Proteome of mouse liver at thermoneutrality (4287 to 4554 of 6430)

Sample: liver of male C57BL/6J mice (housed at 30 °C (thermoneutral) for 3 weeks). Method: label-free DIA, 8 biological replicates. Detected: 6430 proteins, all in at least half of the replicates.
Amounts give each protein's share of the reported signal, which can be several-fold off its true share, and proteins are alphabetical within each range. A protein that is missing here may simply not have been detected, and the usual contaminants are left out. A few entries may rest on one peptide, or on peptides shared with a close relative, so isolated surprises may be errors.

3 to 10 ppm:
Symbol	Accession	Description
Abhd3	Q91ZH7	Phospholipase ABHD3
Adgrl2	Q8JZZ7	Adhesion G protein-coupled receptor L2
Adipoq	Q60994	Adiponectin
Adprh	P54923	ADP-ribosylhydrolase ARH1
Alg11	Q3TZM9	GDP-Man:Man(3)GlcNAc(2)-PP-Dol alpha-1,2-mannosyltransferase
Alkbh5	Q3TSG4	RNA demethylase ALKBH5
Ankzf1	Q80UU1	tRNA endonuclease ANKZF1
Apof	Q91V80	Apolipoprotein F
Appl2	Q8K3G9	DCC-interacting protein 13-beta
Aqr	Q8CFQ3	RNA helicase aquarius
Arhgef10l	A2AWP8	Rho guanine nucleotide exchange factor 10-like protein
Ate1	Q9Z2A5	Arginyl-tRNA--protein transferase 1
Aurkaip1	Q9DCJ7	Small ribosomal subunit protein mS38
Bag4	Q8CI61	BAG family molecular chaperone regulator 4
Bcas3	Q8CCN5	BCAS3 microtubule associated cell migration factor
Bcl2l1	Q64373	Bcl-2-like protein 1
Bloc1s5	Q8R015	Biogenesis of lysosome-related organelles complex 1 subunit 5
Borcs6	Q9D6W8	BLOC-1-related complex subunit 6
Bpnt2	Q80V26	Golgi-resident adenosine 3',5'-bisphosphate 3'-phosphatase
Brd3	Q8K2F0	Bromodomain-containing protein 3
Brox	Q8K2Q7	BRO1 domain-containing protein BROX
Camk1d/Camk1	Q8BW96	Calcium/calmodulin-dependent protein kinase type 1D
Camk2d/Camk2g	Q6PHZ2	Calcium/calmodulin-dependent protein kinase type II subunit delta
Cant1	Q8VCF1	Soluble calcium-activated nucleotidase 1
Carnmt1	Q80UY1	Carnosine N-methyltransferase
Cav1	P49817	Caveolin-1
Cbfb	Q08024	Core-binding factor subunit beta
Ccdc12	Q8R344	Coiled-coil domain-containing protein 12
Cd5l	Q9QWK4	CD5 antigen-like
Cdc34	Q8CFI2	Ubiquitin-conjugating enzyme E2 R1
Cdc37l1	Q9CZP7	Hsp90 co-chaperone Cdc37-like 1
Cdc40	Q9DC48	Pre-mRNA-processing factor 17
Cdh13	Q9WTR5	Cadherin-13
Cdh7	Q8BM92	Cadherin-7
Cetn2	Q9R1K9	Centrin-2
Cggbp1	Q8BHG9	CGG triplet repeat-binding protein 1
Chchd6	Q91VN4	MICOS complex subunit Mic25
Chid1	Q922Q9	Chitinase domain-containing protein 1
Chm	Q9QXG2	Rab proteins geranylgeranyltransferase component A 1
Clasp2	Q8BRT1	CLIP-associating protein 2
Cmtr1	Q9DBC3	Cap-specific mRNA (nucleoside-2'-O-)-methyltransferase 1
Cog4	Q8R1U1	Conserved oligomeric Golgi complex subunit 4
Cog5	Q8C0L8	Conserved oligomeric Golgi complex subunit 5
Cog8	Q9JJA2	Conserved oligomeric Golgi complex subunit 8
Coil	Q5SU73	Coilin
Commd10	Q8JZY2	COMM domain-containing protein 10
Cpd	O89001	Carboxypeptidase D
Cpn1	Q9JJN5	Carboxypeptidase N catalytic chain
Cpsf2	O35218	Cleavage and polyadenylation specificity factor subunit 2
Cpsf3	Q9QXK7	Cleavage and polyadenylation specificity factor subunit 3
Cpsf7	Q8BTV2	Cleavage and polyadenylation specificity factor subunit 7
Ctps1	P70698	CTP synthase 1
Cwf19l1	Q8CI33	CWF19-like protein 1
Cybb	Q61093	NADPH oxidase 2
Cystm1	Q8K353	Cysteine-rich and transmembrane domain-containing protein 1
Daglb	Q91WC9	Diacylglycerol lipase-beta
Dcaf7	P61963	DDB1- and CUL4-associated factor 7
Ddx27	Q921N6	Probable ATP-dependent RNA helicase DDX27
Ddx47	Q9CWX9	Probable ATP-dependent RNA helicase DDX47
Diablo	Q9JIQ3	Diablo IAP-binding mitochondrial protein
Dipk2a	Q3USZ8	Divergent protein kinase domain 2A
Dlg3/Dlg1	P70175	Disks large homolog 3
Dock7	Q8R1A4	Dedicator of cytokinesis protein 7
Dpagt1	P42867	UDP-N-acetylglucosamine--dolichyl-phosphate N-acetylglucosaminephosphotransferase
Dpf2	Q61103	Zinc finger protein ubi-d4
Ebna1bp2	Q9D903	Probable rRNA-processing protein EBP2
Ecd	Q9CS74	Protein ecdysoneless homolog
Edem3	Q2HXL6	ER degradation-enhancing alpha-mannosidase-like protein 3
Efnb1	P52795	Ephrin-B1
Eif1ad	Q3THJ3	Probable RNA-binding protein EIF1AD
Eipr1	Q8K0G5	EARP and GARP complex-interacting protein 1
Elmo3	Q8BYZ7	Engulfment and cell motility protein 3
Elof1	P60003	Transcription elongation factor 1 homolog
Enpp6	Q8BGN3	Glycerophosphocholine cholinephosphodiesterase ENPP6
Erlec1	Q8VEH8	Endoplasmic reticulum lectin 1
F13a1	Q8BH61	Coagulation factor XIII A chain
F7	P70375	Coagulation factor VII
F8a1	Q00558	40-kDa huntingtin-associated protein
Fastkd2	Q922E6	FAST kinase domain-containing protein 2, mitochondrial
Fermt3	Q8K1B8	Fermitin family homolog 3
Fmc1	Q9CR13	Protein FMC1 homolog
Fnbp1l	Q8K012	Formin-binding protein 1-like
Galnt2	Q6PB93	Polypeptide N-acetylgalactosaminyltransferase 2
Gca	Q8VC88	Grancalcin
Glt1d1	A4FUP9	Glycosyltransferase 1 domain-containing protein 1
Gng2	P63213	Guanine nucleotide-binding protein G(I)/G(S)/G(O) subunit gamma-2
Gsk3b	Q9WV60	Glycogen synthase kinase-3 beta
Gtf2b	P62915	Transcription initiation factor IIB
Gtf2f1	Q3THK3	General transcription factor IIF subunit 1
Gucy1a1	Q9ERL9	Guanylate cyclase soluble subunit alpha-1
Gypc	Q78HU7	Glycophorin-C
Hdac2	P70288	Histone deacetylase 2
Hdac6	Q9Z2V5	Protein deacetylase HDAC6
Herpud1	Q9JJK5	Homocysteine-responsive endoplasmic reticulum-resident ubiquitin-like domain member 1 protein
Hgfac	Q9R098	Hepatocyte growth factor activator serine protease
Homer1	Q9Z2Y3	Homer protein homolog 1
Homer2	Q9QWW1	Homer protein homolog 2
Hsd3b2	P26149	3 beta-hydroxysteroid dehydrogenase/Delta 5-->4-isomerase type 2
Icmt	Q9EQK7	Protein-S-isoprenylcysteine O-methyltransferase
Ifi30	Q9ESY9	Gamma-interferon-inducible lysosomal thiol reductase
Ifitm3	Q9CQW9	Interferon-induced transmembrane protein 3
Impa2	Q91UZ5	Inositol monophosphatase 2
Impdh1	P50096	Inosine-5'-monophosphate dehydrogenase 1
Inpp5f	Q8CDA1	Phosphatidylinositide phosphatase SAC2
Irf6	P97431	Interferon regulatory factor 6
Itga6	Q61739	Integrin alpha-6
Itgb2	P11835	Integrin beta-2
Itgb5	O70309	Integrin beta-5
Ivns1abp	Q920Q8	Influenza virus NS1A-binding protein homolog
Iws1	Q8C1D8	Protein IWS1 homolog
Jak1	P52332	Tyrosine-protein kinase JAK1
Jmjd6	Q9ERI5	Bifunctional arginine demethylase and lysyl-hydroxylase JMJD6
Kif1b	Q60575	Kinesin-like protein KIF1B
Klhl9/Klhl13	Q6ZPT1	Kelch-like protein 9
Kri1	Q8VDQ9	Protein KRI1 homolog
Lage3	Q9CR70	EKC/KEOPS complex subunit Lage3
Lamb2	Q61292	Laminin subunit beta-2
Lamc1	P02468	Laminin subunit gamma-1
Lemd2	Q6DVA0	LEM domain-containing protein 2
Lig3	P97386	DNA ligase 3
Lipc	P27656	Hepatic triacylglycerol lipase
Lsg1	Q3UM18	Large subunit GTPase 1 homolog
Lsp1	P19973	Lymphocyte-specific protein 1
Lyz2	P08905	Lysozyme C-2
Mark3	Q03141	MAP/microtubule affinity-regulating kinase 3
Mlx	O08609	Max-like protein X
Morf4l1	P60762	Mortality factor 4-like protein 1
Mrfap1	Q9CQL7	MORF4 family-associated protein 1
Mrpl35	Q9CQL6	Large ribosomal subunit protein bL35m
Mrpl42	Q9CPV3	Large ribosomal subunit protein mL42
Mrps11	Q9DCA2	Small ribosomal subunit protein uS11m
Msrb3	Q8BU85	Methionine-R-sulfoxide reductase B3, mitochondrial
mt-Nd2	P03893	NADH-ubiquinone oxidoreductase chain 2
Mtr	A6H5Y3	Methionine synthase
Naa16	Q9DBB4	N-alpha-acetyltransferase 16, NatA auxiliary subunit
Naalad2	Q9CZR2	N-acetylated-alpha-linked acidic dipeptidase 2
Ncald	Q91X97	Neurocalcin-delta
Nck2/Nck1	O55033	Cytoplasmic protein NCK2
Necap2	Q9D1J1	Adaptin ear-binding coat-associated protein 2
Nenf	Q9CQ45	Neudesin
Nhsl3	A2A7S8	NHS-like protein 3
Niban1	Q3UW53	Protein Niban 1
Nme6	O88425	Nucleoside diphosphate kinase 6
Nop10	Q9CQS2	H/ACA ribonucleoprotein complex subunit 3
Npm3	Q9CPP0	Nucleoplasmin-3
Nrn1	Q8CFV4	Neuritin
Nudcd3	Q8R1N4	NudC domain-containing protein 3
Nufip2	Q5F2E7	FMR1-interacting protein NUFIP2
Nup160	Q9Z0W3	Nuclear pore complex protein Nup160
Nvl	Q9DBY8	Nuclear valosin-containing protein-like
Oit3	Q8R4V5	Oncoprotein-induced transcript 3 protein
Osbpl11/Osbpl10	Q8CI95	Oxysterol-binding protein-related protein 11
Osbpl9	A2A8Z1	Oxysterol-binding protein-related protein 9
Oxct1	Q9D0K2	Succinyl-CoA:3-ketoacid coenzyme A transferase 1, mitochondrial
Pald1	P70261	Paladin
Pank1	Q8K4K6	Pantothenate kinase 1
Pard6b	Q9JK83	Partitioning defective 6 homolog beta
Parg	O88622	Poly(ADP-ribose) glycohydrolase
Pde2a	Q922S4	cGMP-dependent 3',5'-cyclic phosphodiesterase
Pdf	S4R2K0	Peptide deformylase, mitochondrial
Pdzd11	Q9CZG9	PDZ domain-containing protein 11
Pes1	Q9EQ61	Pescadillo homolog
Pid1	Q3UBG2	PTB-containing, cubilin and LRP1-interacting protein
Pigk	Q9CXY9	GPI-anchor transamidase
Pip4k2c	Q91XU3	Phosphatidylinositol 5-phosphate 4-kinase type-2 gamma
Plekhf1	Q3TB82	Pleckstrin homology domain-containing family F member 1
Plscr3	Q9JIZ9	Phospholipid scramblase 3
Pltp	P55065	Phospholipid transfer protein
Plxnb1	Q8CJH3	Plexin-B1
Poldip3	Q8BG81	Polymerase delta-interacting protein 3
Polr1c	P52432	DNA-directed RNA polymerases I and III subunit RPAC1
Polr2e	Q80UW8	DNA-directed RNA polymerases I, II, and III subunit RPABC1
Ppp4r1	Q8K2V1	Serine/threonine-protein phosphatase 4 regulatory subunit 1
Praf2	Q9JIG8	PRA1 family protein 2
Pros1	Q08761	Vitamin K-dependent protein S
Pten	O08586	Phosphatidylinositol 3,4,5-trisphosphate 3-phosphatase and dual-specificity protein phosphatase PTEN
Ptk2b	Q9QVP9	Protein-tyrosine kinase 2-beta
Pusl1	A2ADA5	tRNA pseudouridine synthase-like 1
Q9D7E4	Q9D7E4	UPF0449 protein C19orf25 homolog
Qrich1	Q3UA37	Transcriptional regulator QRICH1
Qsox1	Q8BND5	Sulfhydryl oxidase 1
Rab12	P35283	Ras-related protein Rab-12
Rab29/Rab32	Q91YQ1	Ras-related protein Rab-7L1
Rabgap1l	A6H6A9	Rab GTPase-activating protein 1-like
Ramac	Q9CQY2	RNA guanine-N7 methyltransferase activating subunit
Rapgef4	Q9EQZ6	Rap guanine nucleotide exchange factor 4
Rassf8	Q8CJ96	Ras association domain-containing protein 8
Raver1	Q9CW46	Ribonucleoprotein PTB-binding 1
Rbfox2/Rbfox1	Q8BP71	RNA binding protein fox-1 homolog 2
Rbm26	Q6NZN0	RNA-binding protein 26
Rbm27	Q5SFM8	RNA-binding protein 27
Rbm5	Q91YE7	RNA-binding protein 5
Rbm7	Q9CQT2	RNA-binding protein 7
Rmnd5a	Q80YQ8	E3 ubiquitin-protein ligase RMND5A
Rnf123	Q5XPI3	E3 ubiquitin-protein ligase RNF123
Rnf20	Q5DTM8	E3 ubiquitin-protein ligase BRE1A
Rnf7	Q9WTZ1	RING-box protein 2
Rpa2	Q62193	Replication protein A 32 kDa subunit
Rpl7l1	Q9D8M4	Large ribosomal subunit protein uL30-like 1
Rptor	Q8K4Q0	Regulatory-associated protein of mTOR
Rrp15	Q9CYX7	RRP15-like protein
Rxra	P28700	Retinoic acid receptor RXR-alpha
Saal1	Q9D2C2	Protein SAAL1
Sap30bp	Q02614	SAP30-binding protein
Sdf4	Q61112	45 kDa calcium-binding protein
Sec11c	Q9D8V7	Signal peptidase complex catalytic subunit SEC11C
Slc10a5	Q5PT54	Sodium/bile acid cotransporter 5
Slc25a44	Q8BGF9	Solute carrier family 25 member 44
Slc44a2	Q8BY89	Choline transporter-like protein 2
Smarca4	Q3TKT4	SWI/SNF-related matrix-associated actin-dependent regulator of chromatin subfamily A member 4
Smim8	Q9CQQ0	Small integral membrane protein 8
Smpd1	Q04519	Sphingomyelin phosphodiesterase
Smug1	Q6P5C5	Single-strand selective monofunctional uracil DNA glycosylase
Sos1	Q62245	Son of sevenless homolog 1
Sptlc1	O35704	Serine palmitoyltransferase 1
Stag2/Stag1	O35638	Cohesin subunit SA-2
Stk25	Q9Z2W1	Serine/threonine-protein kinase 25
Stk3/Stk4	Q9JI10	Serine/threonine-protein kinase 3
Stk38	Q91VJ4	Serine/threonine-protein kinase 38
Strbp/Ilf3	Q91WM1	Spermatid perinuclear RNA-binding protein
Strip1	Q8C079	Striatin-interacting protein 1
Stxbp2	Q64324	Syntaxin-binding protein 2
Sumf1	Q8R0F3	Formylglycine-generating enzyme
Sumf2	Q8BPG6	Inactive C-alpha-formylglycine-generating enzyme 2
Sumo1	P63166	Small ubiquitin-related modifier 1
Sumo3	Q9Z172	Small ubiquitin-related modifier 3
Sun2	Q8BJS4	SUN domain-containing protein 2
Surf6	P70279	Surfeit locus protein 6
Syf2	Q9D198	Pre-mRNA-splicing factor SYF2
Tax1bp3	Q9DBG9	Tax1-binding protein 3
Tbc1d5	Q80XQ2	TBC1 domain family member 5
Tbcd	Q8BYA0	Tubulin-specific chaperone D
Tfip11	Q9ERA6	Tuftelin-interacting protein 11
Timd2	Q8R183	T-cell immunoglobulin and mucin domain-containing protein 2
Tmem120a	Q8C1E7	Transmembrane protein 120A
Tmem150a	Q91WN2	Transmembrane protein 150A
Tom1l1	Q923U0	TOM1-like protein 1
Tomm6	Q9CQN3	Mitochondrial import receptor subunit TOM6 homolog
Tox4	Q8BU11	TOX high mobility group box family member 4
Tp53rkb	Q99PW4	EKC/KEOPS complex subunit Tp53rkb
Trappc13	Q3TIR1	Trafficking protein particle complex subunit 13
Trit1	Q80UN9	tRNA dimethylallyltransferase
Trmt2a	Q8BNV1	tRNA (uracil-5-)-methyltransferase homolog A
Tsc22d3	Q9Z2S7	TSC22 domain family protein 3
Tuba1a	P68369	Tubulin alpha-1A chain
Tusc2	Q9WVF8	Tumor suppressor candidate 2
Ube2f	Q9CY34	NEDD8-conjugating enzyme UBE2F
Ube2o	Q6ZPJ3	(E3-independent) E2 ubiquitin-conjugating enzyme UBE2O
Ube4b	Q9ES00	Ubiquitin conjugation factor E4 B
Ubxn6	Q99PL6	UBX domain-containing protein 6
Upp2	Q8CGR7	Uridine phosphorylase 2
Uri1	Q3TLD5	Unconventional prefoldin RPB5 interactor
Usp8	Q80U87	Ubiquitin carboxyl-terminal hydrolase 8
Vav2	Q60992	Guanine nucleotide exchange factor VAV2
Vps37c	Q8R105	Vacuolar protein sorting-associated protein 37C
Vwf	Q8CIZ8	von Willebrand factor
Wac	Q924H7	WW domain-containing adapter protein with coiled-coil
Wdr13	Q91V09	WD repeat-containing protein 13
Wdr43	Q6ZQL4	WD repeat-containing protein 43
Wdr48	Q8BH57	WD repeat-containing protein 48
Wdr91	Q7TMQ7	WD repeat-containing protein 91
Xiap	Q60989	E3 ubiquitin-protein ligase XIAP
Yipf1	Q91VU1	Protein YIPF1
Ythdf2	Q91YT7	YTH domain-containing family protein 2
Yy1	Q00899	Transcriptional repressor protein YY1
Zbtb7a	O88939	Zinc finger and BTB domain-containing protein 7A
Zc3h4	Q6ZPZ3	Zinc finger CCCH domain-containing protein 4
Zfand1	Q8BFR6	AN1-type zinc finger protein 1